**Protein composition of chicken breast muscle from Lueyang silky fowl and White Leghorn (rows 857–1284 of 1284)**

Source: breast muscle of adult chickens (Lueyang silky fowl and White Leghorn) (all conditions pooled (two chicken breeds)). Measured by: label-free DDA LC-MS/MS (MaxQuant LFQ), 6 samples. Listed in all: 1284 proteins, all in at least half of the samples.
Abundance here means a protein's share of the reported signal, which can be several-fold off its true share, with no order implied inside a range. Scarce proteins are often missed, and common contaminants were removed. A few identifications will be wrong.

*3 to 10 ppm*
Symbol,Name
A0A1D5PZ75,Sulfite oxidase
A0A3Q2U1D5,F-box protein 40
A0A3Q2U434,Uncharacterized protein
A0A3Q2U807,Creatine kinase
A0A3Q2U9E1,Ig-like domain-containing protein
A0A3Q2UAE7,Ig-like domain-containing protein
A0A3Q3AKJ5,Uncharacterized protein
AARS,Alanine--tRNA ligase
ACADS,Uncharacterized protein
ACADSB,Uncharacterized protein
ACTB,"Actin, cytoplasmic 1"
ACTR3,Actin-related protein 3
ADPRHL2,Uncharacterized protein
AFABP,Adipocyte-type fatty acid-binding protein
AFG3L2,AAA domain-containing protein
AIMP1,tRNA-binding domain-containing protein
AIMP2,Aminoacyl tRNA synthase complex-interacting multifunctional protein 2
ALYREF,RRM domain-containing protein
AP2A2,AP-2 complex subunit alpha
ARL1,Uncharacterized protein
ARPC1A,Actin-related protein 2/3 complex subunit
ASNA1,Uncharacterized protein
ATL2,GB1/RHD3-type G domain-containing protein
ATP2A2,Sarcoplasmic/endoplasmic reticulum calcium ATPase 2
ATP5J2,ATP synthase membrane subunit f
ATP6V1G1,V-type proton ATPase subunit G
AUH,Uncharacterized protein
BCAP31,Endoplasmic reticulum transmembrane protein
BDH1,"D-beta-hydroxybutyrate dehydrogenase, mitochondrial"
BDH2,Uncharacterized protein
BGN,Asporin
C19orf70,MICOS complex subunit MIC13
C1H11ORF54,DUF1907 domain-containing protein
C8H1orf123,CXXC motif containing zinc binding protein
CA9,Carbonic anhydrase
CAMK2G,Calcium/calmodulin-dependent protein kinase
CAND1,TIP120 domain-containing protein
CAPRIN1,Cytoplasmic activation-proliferation-associated protein 1
CARS1,"Cysteine--tRNA ligase, cytoplasmic"
CCDC47,Coiled-coil domain-containing protein 47
CCPG1,Cell cycle progression protein 1
CD99,Uncharacterized protein
CENPV,CENP-V/GFA domain-containing protein
CFH,Uncharacterized protein
CG-16,Galectin
CIAPIN1,Anamorsin
CKMT1B,Creatine kinase
CLE7,"RNA transcription, translation and transport factor protein"
CLIC5,Chloride intracellular channel protein
CLIP1,CAP-Gly domain-containing linker protein 1
CLTCL1,Clathrin heavy chain
CNPY2,Saposin B-type domain-containing protein
COL15A1,LAM_G_DOMAIN domain-containing protein
COL28A1,Uncharacterized protein
COPS5,MPN domain-containing protein
COQ3,"Ubiquinone biosynthesis O-methyltransferase, mitochondrial"
COTL1,ADF actin binding protein
COX17,Uncharacterized protein
CPT2,Carn_acyltransf domain-containing protein
CSNK2A1,Casein kinase II subunit alpha
CTH,Cystathionine gamma-lyase
CUL1,CULLIN_2 domain-containing protein
CUL2,CULLIN_2 domain-containing protein
D0VWW3,"Succinate dehydrogenase cytochrome b560 subunit, mitochondrial"
D5HR58,Ryanodine receptor alpha isoform
DCTN1,Dynactin subunit 1
DDOST,Dolichyl-diphosphooligosaccharide--protein glycosyltransferase 48 kDa subunit
DDX39B,Spliceosome RNA helicase DDX39B
DDX6,Probable ATP-dependent RNA helicase DDX6
DENR,Density-regulated protein
DHDH,GFO_IDH_MocA domain-containing protein
drg1,DRG1
DST,Uncharacterized protein
DUSP29,Dual specificity phosphatase 29
DYNC1LI2,Dynein light intermediate chain
DYNLRB1,Dynein light chain roadblock
E1BSL6,Uncharacterized protein
E1C5W0,Uncharacterized protein
E5LFW9,MHC class II beta chain
EIF2A,Eukaryotic translation initiation factor 2A
EIF3B,Eukaryotic translation initiation factor 3 subunit B
EIF3D,Eukaryotic translation initiation factor 3 subunit D
EIF3E,Eukaryotic translation initiation factor 3 subunit E
EIF3I,Eukaryotic translation initiation factor 3 subunit I
EIF3M,Eukaryotic translation initiation factor 3 subunit M
EIF4B,RRM domain-containing protein
EIF4E,Uncharacterized protein
EIF5A2,Eukaryotic translation initiation factor 5A
EIF5B,Eukaryotic translation initiation factor 5B
EIF6,Eukaryotic translation initiation factor 6
EMC1,ER membrane protein complex subunit 1
ERI3,Exonuclease domain-containing protein
ERLIN2,PHB domain-containing protein
F1NM98,Protein phosphatase 1 regulatory subunit 3D
F1NPJ2,H15 domain-containing protein
FARSA,Phenylalanine--tRNA ligase alpha subunit
FMR1,Synaptic functional regulator FMR1
FN1,Fibronectin
FRMD5,FERM domain-containing protein
GART,Glycinamide ribonucleotide synthetase
GLRX3,Thioredoxin domain-containing protein
GMPR,GMP reductase
GNAI2,Guanine nucleotide-binding protein G(i) subunit alpha-2
GOLGA4,GRIP domain-containing protein
GPD1L,Glycerol-3-phosphate dehydrogenase
GSK3A,Glycogen synthase kinase-3 beta
GSPT2,Tr-type G domain-containing protein
H2B-VII,Histone H2B 7
HECTD1,HECT-type E3 ubiquitin transferase
HIF1AN,JmjC domain-containing protein
HIST1H111R,H15 domain-containing protein
HNRNPM,Uncharacterized protein
HOOK3,Uncharacterized protein
HSDL2,SCP2 domain-containing protein
HSPA4L,Uncharacterized protein
IARS2,Isoleucyl-tRNA synthetase
IPO7,Importin N-terminal domain-containing protein
ITGA7,Integrin_alpha2 domain-containing protein
ITGB1,Integrin beta
JPH3,Junctophilin
KIF5B,Kinesin-like protein
LCP1,Uncharacterized protein
LEMD2,LEM domain-containing protein
LMAN2,L-type lectin-like domain-containing protein
LNPK,Endoplasmic reticulum junction formation protein lunapark
LOC101749377,Uncharacterized protein
LOC107049719,Proteasome subunit beta
LOC107049991,EH domain containing 2
LOC107050604,Uncharacterized protein
LOC107051177,RuvB-like helicase
LOC112533501,Uncharacterized protein
LOC420807,Uncharacterized protein
LOC768709,CMD domain-containing protein
LOC772071,Prefoldin subunit 3
LPP,Lipoma-preferred partner homolog
LRRC2,Uncharacterized protein
LRRC20,Uncharacterized protein
LYPLA1,Abhydrolase_2 domain-containing protein
M1ZMR1,Aldehyde oxidase
MACROH2A1,Core histone macro-H2A.1
MAGOH,Protein mago nashi homolog
MAP3K20,Protein kinase domain-containing protein
MAP4,Microtubule-associated protein
MAPRE2,Microtubule-associated protein RP/EB family member 2
MCTS1,Malignant T-cell-amplified sequence 1
MEMO1,Mediator of ErbB2-driven cell motility 1
MGEA5,Protein O-GlcNAcase
MICU2,Uncharacterized protein
MRI1,Methylthioribose-1-phosphate isomerase
MRPL12,Uncharacterized protein
MSN,Moesin
MSRB3,Peptide-methionine (R)-S-oxide reductase
MTX2,Uncharacterized protein
MYL12B,Uncharacterized protein
NAE1,NEDD8-activating enzyme E1 regulatory subunit
NANS,AFP-like domain-containing protein
NARS,Asparagine--tRNA ligase
NAXD,ATP-dependent (S)-NAD(P)H-hydrate dehydratase
NDUFA10,"NADH dehydrogenase [ubiquinone] 1 alpha subcomplex subunit 10, mitochondrial"
NDUFA12,NADH dehydrogenase [ubiquinone] 1 alpha subcomplex subunit 12
NDUFB7,Complex I-B18
NDUFC2,NADH dehydrogenase [ubiquinone] 1 subunit C2
NDUFS2,Complex I-49kD
NDUFS8,Complex I-23kD
NEFM,160 kDa neurofilament protein
NEK6,Protein kinase domain-containing protein
NIT2,CN hydrolase domain-containing protein
NQO2,Flavodoxin_2 domain-containing protein
O42390,Transforming growth factor-beta-induced protein ig-h3
O93560,Calcium/calmodulin-dependent protein kinase
OSBP,Oxysterol-binding protein
OSBP2,Oxysterol-binding protein
P02612,"Myosin regulatory light chain 2, smooth muscle major isoform"
P26697,Glutathione S-transferase 3
PBXIP1,Uncharacterized protein
PCCB,Uncharacterized protein
PCMT1L,Protein-L-isoaspartate O-methyltransferase
PDK3,Protein-serine/threonine kinase
PFDN5,Uncharacterized protein
PGD,"6-phosphogluconate dehydrogenase, decarboxylating"
PGLS,6-phosphogluconolactonase
PHOSPHO1,Phosphoethanolamine/phosphocholine phosphatase
PITPNA,Uncharacterized protein
PLG,Plasminogen
PLIN4,Perilipin
POLR2H,Uncharacterized protein
PPA2,Inorganic diphosphatase
PPCS,Uncharacterized protein
PPIL1,Peptidyl-prolyl cis-trans isomerase
PPP1CB,Serine/threonine-protein phosphatase PP1-beta catalytic subunit
PPP1R2,Uncharacterized protein
PPP2R2A,Serine/threonine-protein phosphatase 2A 55 kDa regulatory subunit B
PPP2R5A,Serine/threonine protein phosphatase 2A regulatory subunit
PRKAR1A,cAMP-dependent protein kinase type I-alpha regulatory subunit
PRPSAP1,Pribosyltran_N domain-containing protein
PSMD10,Uncharacterized protein
PTER,Parathion hydrolase-related protein
PTMA,Uncharacterized protein
PTRH2,Aminoacyl-tRNA hydrolase
PUDP,Uncharacterized protein
PURA,Uncharacterized protein
PURH,5-aminoimidazole-4-carboxamide ribonucleotide formyltransferase
Q08393,Glutathione S-transferase
Q0Q5V3,Semaphorin 7A-2 variant
Q45QT1,Soluble epoxide hydrolase
Q6URC6,Caveolin
Q8UWK0,Cardiac and skeletal muscle-specific BOP1
Q90626,Ribonucleoprotein
Q9I9K4,Nidogen 1
Q9IAR9,Structural muscle protein titin
RAB12,Uncharacterized protein
RAB14,Ras-related protein Rab-14
RAB21,Ras-related protein Rab-21
RAB35,Uncharacterized protein
RAB5A,Uncharacterized protein
RALA,Small monomeric GTPase
RANGAP1,RanGAP1_C domain-containing protein
rap,Receptor-associated protein
RAP1A,Uncharacterized protein
RBP4,Retinol-binding protein 4
RBX1,RING-type domain-containing protein
RCJMB04_1k1,Riboflavin kinase
RCJMB04_25k20,SAM domain-containing protein
RCJMB04_33h20,PKS_ER domain-containing protein
RCJMB04_5e7,Formin homology 2 domain containing 1
RGN,Gluconolactonase
RIC8A,Chaperone Ric-8A
RP11-529K1.3,RNA helicase
RPL22,Large ribosomal subunit protein eL22
RPL23A,Ribosomal_L23eN domain-containing protein
RPL30,Large ribosomal subunit protein eL30
RPL31,60S ribosomal protein L31
RPL37A,Large ribosomal subunit protein eL43
RPS15,Small ribosomal subunit protein uS19
RPS26,40S ribosomal protein S26
RPS27,40S ribosomal protein S27
RUVBL1,RuvB-like helicase
SARNP,SAP domain-containing protein
SCCPDH,Sacchrp_dh_NADP domain-containing protein
SCRN2,Uncharacterized protein
SDHA,"Succinate dehydrogenase [ubiquinone] flavoprotein subunit, mitochondrial"
SEC31B,Uncharacterized protein
SELENBP1,Methanethiol oxidase
SENP8,ULP_PROTEASE domain-containing protein
SEPTIN2,Septin-2
SF2,"Complement component 1 Q subcomponent-binding protein, mitochondrial"
SFPQ,Uncharacterized protein
SGCA,CADG domain-containing protein
SIRT5,"NAD-dependent protein deacylase sirtuin-5, mitochondrial"
SLC41A3,Uncharacterized protein
SNRPD1,Small nuclear ribonucleoprotein Sm D1
SNRPD3,Small nuclear ribonucleoprotein Sm D3
SRPRB,Signal recognition particle receptor subunit beta
STAU2,Double-stranded RNA-binding protein Staufen homolog 2
STOM,PHB domain-containing protein
STX2,SynN domain-containing protein
SUGT1,Uncharacterized protein
SURF4,Surfeit locus protein 4
SYNM,IF rod domain-containing protein
THYN1,Thymocyte nuclear protein 1
TINAG,SMB domain-containing protein
TINAGL1,SMB domain-containing protein
TKTL1,Transket_pyr domain-containing protein
TMED2,GOLD domain-containing protein
TMED7,GOLD domain-containing protein
TMEM182,Transmembrane protein 182
TNPO1,Importin N-terminal domain-containing protein
TOMM34,Uncharacterized protein
TPD52L2,Uncharacterized protein
TRIM55,Uncharacterized protein
TUBA3E,Tubulin alpha chain
TUBA8A,Tubulin alpha chain
TUBB2A,Tubulin beta chain
TXLNB,Beta-taxilin
UBE2H,UBC core domain-containing protein
UBE2K,E2 ubiquitin-conjugating enzyme
UPF1,Uncharacterized protein
USP15,Ubiquitin carboxyl-terminal hydrolase
USP2,Ubiquitin carboxyl-terminal hydrolase 2
VNN1,CN hydrolase domain-containing protein
VPS4B,Vesicle-fusing ATPase
VTA1,Uncharacterized protein
VTG2,Phosvitin
VTN,Vitronectin
XIRP1,Uncharacterized protein
XPNPEP1,Uncharacterized protein

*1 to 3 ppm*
Gene,Description
A0A1D5PAQ0,Ig-like domain-containing protein
A0A3Q2U0T0,IgGFc_binding domain-containing protein
ABHD10,AB hydrolase-1 domain-containing protein
ACAD8,Uncharacterized protein
ACTA2,"Actin, aortic smooth muscle"
ACTR2,Actin-related protein 2
ADA,Adenosine aminohydrolase
AP2B1,AP complex subunit beta
ARCN1,Coatomer subunit delta
ARPC2,Arp2/3 complex 34 kDa subunit
ATP13A1,Uncharacterized protein
ATP6V1A,H(+)-transporting two-sector ATPase
CAP1,Adenylyl cyclase-associated protein
CAPN6,Uncharacterized protein
CDC37L1,CDC37_M domain-containing protein
chApex1,DNA-(apurinic or apyrimidinic site) endonuclease
COMTD1,Uncharacterized protein
COPA,Coatomer subunit alpha
COPB1,Coatomer subunit beta
COPB2,Coatomer subunit beta
CRKL,Uncharacterized protein
CSNK1A1,Casein kinase I isoform alpha
CTSA,Carboxypeptidase
CTSG,Peptidase S1 domain-containing protein
CUL4A,CULLIN_2 domain-containing protein
DAD1,Dolichyl-diphosphooligosaccharide--protein glycosyltransferase subunit DAD1
DCTN3,Uncharacterized protein
DNAJA2,Uncharacterized protein
DNAJA4,Uncharacterized protein
ECH1,Uncharacterized protein
EIF3H,Eukaryotic translation initiation factor 3 subunit H
EIF4A3,Eukaryotic initiation factor 4A-III
FABP9,Myelin P2 protein
FAHD2A,FAA_hydrolase domain-containing protein
FAM120C,Uncharacterized protein
FARSB,Phenylalanyl-tRNA synthetase beta subunit
FETUB,Uncharacterized protein
FLNB,Uncharacterized protein
FN3KRP,Protein-ribulosamine 3-kinase
GAAGSD,P-type domain-containing protein
H2AFX,Histone H2A
HDLBP,Vigilin
HIBCH,"3-hydroxyisobutyryl-CoA hydrolase, mitochondrial"
HNRNPDL,Heterogeneous nuclear ribonucleoprotein D-like
HNRNPR,Uncharacterized protein
HSPA14,Heat shock 70 kDa protein 14
IARS,Isoleucyl-tRNA synthetase
ILVBL,2-hydroxyacyl-CoA lyase 2
IQGAP3,Uncharacterized protein
LECT2,Uncharacterized protein
LOC100859276,RNA binding motif protein 4B
LOC101750560,Uncharacterized protein
LOC107049580,Uncharacterized protein
LOC107050717,Uncharacterized protein
MANF,Uncharacterized protein
MAOA,Amine oxidase
MAPRE3,Uncharacterized protein
MAVS,CARD_2 domain-containing protein
MSI2,Uncharacterized protein
MYH10,Myosin motor domain-containing protein
MYLK,"Myosin light chain kinase, smooth muscle"
MYO1C,Unconventional myosin-Ic
NAA15,Uncharacterized protein
NAP1L1,Uncharacterized protein
NCLN,Nicalin
NHLRC2,NHL repeat-containing protein 2
PCCA,Uncharacterized protein
PKLR,Pyruvate kinase
PM5,SpaA domain-containing protein
PPP1R14C,Uncharacterized protein
PRPSAP2,Phosphoribosyl pyrophosphate synthase-associated protein 2
PSMA4,Proteasome subunit alpha type
PSMF1,Proteasome inhibitor PI31 subunit
Q2L7E6,Fatty acid transport protein-1
RALB,Small monomeric GTPase
RCJMB04_10d1,AMP_N domain-containing protein
RCJMB04_15e9,Phospholipid scramblase
RCJMB04_19l23,RING-type domain-containing protein
RCJMB04_1k19,RRM domain-containing protein
RCJMB04_23h2,Serine/threonine-protein phosphatase
RCJMB04_24a4,GOLD domain-containing protein
RCJMB04_28a6,SRP54 domain-containing protein
RCJMB04_2k14,Dynamin-1-like protein
RCJMB04_2o15,Dolichyl-diphosphooligosaccharide--protein glycosyltransferase subunit 2
RCJMB04_6k8,Methylosome protein WDR77
RCJMB04_7b3,MPN domain-containing protein
RCJMB04_8b2,Aldolase_II domain-containing protein
RPS24,40S ribosomal protein S24
RPS27L,40S ribosomal protein S27
RRAS,Uncharacterized protein
RyR3,Ryanodine receptor type 3
S5ZB27,Glycerophosphocholine phosphodiesterase
SAR1A,Uncharacterized protein
SCFD1,Uncharacterized protein
SEPHS2L,"Selenide, water dikinase"
SEPTIN11,Septin
SLC44A1,Uncharacterized protein
SQSTM1,Uncharacterized protein
STAT3,Signal transducer and activator of transcription 3
TMEM43,Uncharacterized protein
TNS1,Uncharacterized protein
TOM1,Target of Myb protein 1
TOMM70,Uncharacterized protein
TPM3,Uncharacterized protein
TXNDC17,Thioredoxin domain-containing protein 17
U2AF1,U2snRNP auxiliary factor small subunit (Truncated)
UBE2O,UBC core domain-containing protein
VPS13A,Uncharacterized protein
VPS25,ESCRT-II complex subunit VPS25
VPS29,Vacuolar protein sorting-associated protein 29
VWA1,Uncharacterized protein

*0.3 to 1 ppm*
Gene or accession,Description
A0A1D5PZY7,Uncharacterized protein
A0A3Q2TXP7,Ig-like domain-containing protein
A0A3Q2TYH6,Ig-like domain-containing protein
AHSG,Uncharacterized protein
akr,Aldo-keto reductase
ARF4,Uncharacterized protein
DNAJB2,J domain-containing protein
EIF1B,SUI1 domain-containing protein
FERMT2,PH domain-containing protein
H2A-IX,Histone H2A.J
HBE1,Beta-H globin
HK2,Hexokinase
IGF2BP1,IGF-II mRNA-binding protein 1
LMOD3,WH2 domain-containing protein
LOC107056441,Coronin
LOC396380,Glutathione transferase
MAPK14,Mitogen-activated protein kinase
NME3,Nucleoside diphosphate kinase
O57348,Cellular nucleic acid binding protein
O57580,High molecular mass nuclear antigen
P09653,Tubulin beta-5 chain
PFKP,ATP-dependent 6-phosphofructokinase
PPP3CB,Serine/threonine-protein phosphatase
PPP6R2,Uncharacterized protein
Q08476,Connectin
R4RAM7,"Capsid protein p27, alternate cleaved 1"
RCJMB04_19g16,L-type lectin-like domain-containing protein
RHOQ,Uncharacterized protein
SUN2,SUN domain-containing protein
TKFC,ATP-dependent dihydroxyacetone kinase

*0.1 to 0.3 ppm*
Gene name,Protein
CCT8,CCT-theta